**Caenorhabditis elegans cct-5 – T-complex protein 1 subunit epsilon**

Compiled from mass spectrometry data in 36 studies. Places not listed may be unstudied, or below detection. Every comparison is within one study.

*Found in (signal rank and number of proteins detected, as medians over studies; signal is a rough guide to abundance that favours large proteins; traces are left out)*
• young adult	rank 120 of 3000 (4 studies, 69 to 150)
• whole animal	rank 170 of 4700 (4 studies, 56 to 180)
• embryo	rank 130 of 1900 (1 study)
• gonad	rank 160 of 2500 (1 study)
• larva	rank 230 of 3300 (1 study)
• whole body	rank 310 of 4700 (11 studies, middle half 250 to 440)
• whole organism	rank 300 of 4100 (6 studies, 210 to 390)
• L4 larva	rank 290 of 3800 (2 studies, 280 to 290)
• dauer larva	rank 280 of 3100 (1 study)
• germline	rank 160 of 720 (1 study)
• adult worm	rank 330 of 2100 (1 study)
• whole worm	rank 300 of 1400 (1 study)
• whole body (Caenorhabditis elegans with Salmonella enterica)	rank 190 of 320 (1 study)
• intestine	rank 510 of 2100 (1 study)

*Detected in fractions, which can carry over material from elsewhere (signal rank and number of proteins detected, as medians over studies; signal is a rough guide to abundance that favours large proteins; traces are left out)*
• whole-animal lysate, soluble fraction	rank 200 of 4000 (1 study)
• whole animal, insoluble fraction	rank 240 of 3900 (1 study)
• L4 larva, mitochondria	rank 350 of 5900 (1 study)
• whole-animal lysate, insoluble fraction	rank 510 of 2700 (1 study)
• whole animal, polysomes	rank 620 of 2900 (1 study)

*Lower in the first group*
• single whole adult Caenorhabditis elegans worms; adult day 10 vs adult day 1: 2x (n=10)
• single whole adult Caenorhabditis elegans worms; adult day 5 vs adult day 1: 2x (n=11)
• insoluble protein aggregates from Caenorhabditis elegans; day 6 vs day 0, wild type: 1.7x (n=3)
• insoluble fraction of lysate from non-synchronized hsp-17 deletion Caenorhabditis elegans heated at 37 °C; added Hsp16.2 vs no added chaperone: 2x (n=4)
• whole adult C. elegans worms; day 15 vs day 1 of adulthood, wild type: 2.5x (n=4)

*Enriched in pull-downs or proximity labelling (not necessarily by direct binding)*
• streptavidin pull-downs from L4-stage Caenorhabditis elegans worms grown on OP50 with biotin at 25 C; MSTR-1::TurboID pull-down vs wild-type N2 (no TurboID): quantified only in MSTR-1 TurboID (n=3)
• TurboID proximity-labelling pull-downs from adult Caenorhabditis elegans; TurboID::NPP-14 pull-down vs TurboID::PIE-1 3'UTR control: 2.4x (n=3)

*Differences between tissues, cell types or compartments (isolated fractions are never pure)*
• Caenorhabditis elegans; gonad vs intestine, single-worm tissue: 3.9x higher (n=6)
• Caenorhabditis elegans; gonad vs intestine, tissue pooled from five worms: 3x higher (n=4)
• Caenorhabditis elegans; gonad vs intestine: 4.7x higher (n=3)